Lelp1 (Late cornified envelope-like proline-rich protein 1) in Mus musculus [Q9DAE3]

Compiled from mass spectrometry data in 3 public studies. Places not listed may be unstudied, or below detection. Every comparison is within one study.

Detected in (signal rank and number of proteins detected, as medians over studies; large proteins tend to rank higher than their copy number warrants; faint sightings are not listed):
* sperm — rank 2100 of 4200 (1 study)

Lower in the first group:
* sperm from the cauda epididymis of 8-week-old male mice; Tmem232 knockout vs wild type: 2.4-fold (n=3)
* testes of adult mice; Mov10l1 conditional knockout vs littermate control: quantified only in Control (n=5)